**Danio rerio mylpfb – Myosin regulatory light chain 2, skeletal muscle isoform B [Q66I73]**

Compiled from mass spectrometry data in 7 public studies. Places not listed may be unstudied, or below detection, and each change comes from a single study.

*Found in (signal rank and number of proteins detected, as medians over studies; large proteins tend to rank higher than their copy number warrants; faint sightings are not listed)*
larval trunk  #27 of 5700 (1 study)
larva  #110 of 1300 (3 studies, 48 to 380)
embryo  #210 of 4100 (2 studies, 150 to 280)
endothelial cells  #900 of 2000 (1 study)